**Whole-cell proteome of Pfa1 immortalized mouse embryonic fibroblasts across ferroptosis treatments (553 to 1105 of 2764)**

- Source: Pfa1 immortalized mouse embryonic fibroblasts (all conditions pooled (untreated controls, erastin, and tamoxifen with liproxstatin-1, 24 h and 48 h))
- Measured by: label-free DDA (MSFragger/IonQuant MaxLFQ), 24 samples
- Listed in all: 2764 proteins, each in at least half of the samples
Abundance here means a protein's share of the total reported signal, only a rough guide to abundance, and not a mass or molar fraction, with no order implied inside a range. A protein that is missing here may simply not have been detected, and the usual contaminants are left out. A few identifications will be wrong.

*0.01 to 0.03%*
Aacs; Abcf2; Acaca; Acat2; Acin1; Acot7; Acot9; Acp1; Actr1a; Actr2; Adh5; Adsl; Adss2; Ahcyl1; Aifm1; Aimp2.
Ak2; Akap8; Akr1b1; Aldh9a1; Anp32e; Anxa7; Ap2m1; Api5; Aprt; Arf1; Arf4; Arhgap1; Arhgef2; Arl6ip5; Arl8b; Arpc2.
Arpc3; Arpc4; Arpc5; Atp1a1; Atp5f1c; Atp5f1d; Atp5me; Atp5mf; Atp5mg; Atp5pb; Atp6v1a; Baiap2; Baz1b; Bin1; Birc6; Bop1.
Brix1; Bsg; Bub3; Bud31; Capg; Capn2; Capns1; Capza1; Capza2; Capzb; Cars1; Cast; Cavin1; Cdc37; Cdc5l; Cdv3.
Cebpz; Cfdp1; Chmp4b; Chordc1; Clic4; Cluh; Cnn2; Col5a2; Colgalt1; Cops2; Cops3; Cops4; Coro1c; Cox4i1; Cox5a; Cox6b1.
Csnk2a1; Csnk2b; Csrp1; Cstb; Cstf2; Cth; Ctnna1; Ctnnb1; Ctnnd1; Ctsb; Cttn; Cwc27; Cyb5a; Cyb5b; Cyc1; Cyp51a1.
Dbi; Dbnl; Dclk1; Dctn1; Dctn2; Ddost; Ddx17; Ddx27; Ddx39a; Ddx46; Ddx47; Ddx6; Dek; Dlat; Dlst; Dnajc2.
Dnajc7; Dnm1l; Dnm2; Dnttip2; Dpp3; Drg1; Dstn; Dync1i2; Dync1li1; Dynll1; Ebna1bp2; Eci1; Ecpas; Edf1; Eef1a2; Eif1ax.
Eif2a; Eif3f; Eif3k; Eif4e; Eif4g2; Eif5; Eif5b; Eloc; Emd; Eno3; Epb41l2; Ero1a; Erp44; Etfa; Etfb; Ewsr1.
Ezr; Farsa; Farsb; Fis1; Fkbp10; Fkbp3; Ftl1; Ftsj3; Fxr1; G3bp2; Galk1; Gemin5; Get3; Gfm1; Gfpt1; Glod4.
Gnai2; Gng5; Gnl1; Gnl3; Gorasp2; Got1; Gpc1; Gpd2; Gps1; Gpt2; Grpel1; Grsf1; Grwd1; Gstm2; Gstp1; Gtf2i.
Gtpbp4; H3-5; H3c11; Hadh; Hadha; Hadhb; Hars1; Hat1; Hcfc1; Hk1; Hk2; Hmgcs1; Hmgn2; Hmox1; Hnrnpll; Hsd17b10.
Hsd17b4; Huwe1; Ide; Igf2bp1; Igf2bp3; Ilf2; Impdh2; Ipo4; Jpt1; Jpt2; Klhl22; Ktn1; Lamp2; Larp1; Lasp1; Lbr.
Lig1; Lman1; Lman2; Lonp1; Lox; Lrrc47; Lsm12; Lta4h; Luc7l2; Luc7l3; Lyar; M6pr; Macroh2a1; Manf; Mapk1; Mat2a.
Mdc1; Me1; Me2; Memo1; Mia3; Mki67; Mocs3; Mrto4; Msh2; Msh6; Msto1; Mta2; Mtap; Mtch2; Mtco2; Mtdh.
Mthfd2; Mvp; Myef2; Naa25; Naa50; Nat10; Ncam1; Ncapd2; Ncbp1; Ndufa4; Nfu1; Niban1; Niban2; Nifk; Nmt1; Npm3.
Nqo1; Nudcd2; Nudt21; Nup133; Nup155; Nup93; Nup98; Oat; Ogdh; Ostf1; P4ha2; Pabpn1; Pafah1b1; Pak2; Parp1; Pc.
Pdcd11; Pdcd4; Pdcd5; Pdcl3; Pdha1; Pdhb; Pds5a; Pes1; Pfdn2; Pfdn6; Pfkm; Pgam1; Pgrmc1; Pitrm1; Plaa; Plin3.
Plod2; Pnn; Pnp; Polr1c; Por; Ppic; Ppp2ca; Ppp2r2a; Prdm16; Prdx3; Prdx4; Prdx5; Prdx6; Prep; Prkar1a; Prkcsh.
Prmt1; Prmt5; Prpf40a; Prpf6; Prps1; Prpsap1; Prrc2c; Psip1; Psma2; Psma3; Psma4; Psmb1; Psmb2; Psmb3; Psmb4; Psmb5.
Psmb6; Psmb7; Psmc5; Psmd14; Psmd4; Psmd6; Psmd7; Psmd8; Psme1; Psme2; Psme3; Psph; Ptrh2; Puf60; Pum3; Pycr2.
Qars1; Rab10; Rab11b; Rab14; Rab18; Rab2a; Rab5c; Racgap1; Rad23b; Raly; Ranbp2; Ranbp3; Rap1b; Rap1gds1; Raver1; Rbbp4.
Rbm19; Rbm25; Rbm28; Rbm39; Rcc1; Rcn1; Rdx; Rnf213; Rpa1; Rpap3; Rpf2; Rps15; Rps21; Rps29; Rrp12; Rrs1.
Rsu1; Rtcb; RTRAF; Ryr1; Sae1; Safb; Samhd1; Sap18; Sarnp; Sec13; Sec22b; Sec23b; Sec61a1; Sec61b; Septin9; Serpine1.
Sf1; Sf3a3; Sh3gl1; Sh3glb1; Shmt1; Skp1; Slc16a1; Slc25a12; Slc25a24; Slc7a5; Smarcc1; Smc1a; Smc3; Smchd1; Snrnp70; Snrpa1.
Snrpb; Snrpd1; Snrpd3; Snrpg; Snw1; Snx2; Snx3; Snx5; Sod2; Sparc; Spr; Srp54; Srp68; Srpk1; Srprb; Srrm1.
Srsf5; Ssr1; Ssr4; Stmn1; Stoml2; Strap; Sucla2; Suclg1; Sugt1; Sumo2; Taldo1; Tbl3; Tcea1; Tcerg1; Thop1; Thrap3.
Timm13; Timm50; Timm8a1; Tmed10; Tmed9; Tmem214; Tmod3; Tomm22; Tomm34; Tomm70; Tor1aip1; Tp53; Tpd52l2; Tpm3; Tra2b; Trap1.
Trip6; Tsr1; Ttll12; Tubb2a; Tubb3; Txn; Txndc5; Txnrd1; U2af1; Uba2; Ubap2; Ubap2l; Ube2c; UBE2I; Ube2k; Ube2v1.
Ubl4a; Ubqln2; Uchl5; Uqcrfs1; Uso1; Usp15; Usp5; Usp9x; Utp18; Vapb; Vat1; Vps35; Wars1; Wdr12; Wdr43; Xpnpep1.
Xpot; Xrcc6; Xrn2; Ywhab; Ywhah; Zc3h4; Znf207; Zyx.

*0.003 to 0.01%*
Alpha-2-macroglobulin (AVDQSVLLMRPEAELSAATVYNLLPVK); Bcat1; Bgn; Blmh; Cav1; Cd44; Cd63; Chchd3; Cherp; Cops7a; Cops8; Copz1.
Cox6c; Cpne1; Cpne3; Dazap1; Dcps; Dnajb11; Dnajc8; Ergic1; Erp29; Fen1; Fip1l1; Flii.
Gar1; Gnas; Hdac1; Hspa14; Hspa1l; Ilf3; Kpna4; Kpna6; Mbnl1; Metap1; Mtrex; Nans.
Nol6; Npepps; Nsf; Nxf1; Pdcd6; Pdlim7; Pelp1; Pmpcb; Prpf3; Prrc2a; Rbms2; Rfc4.
Rpl22l1; Rps27l; Rrp9; Sbds; Sfxn1; Sh3bgrl; Slc7a1; Snrpa; Tmem43; Tmsb10; Tnpo3; Twf1.
Uba3; Ube2m; Ubtf; Uqcrq; Zc3h15.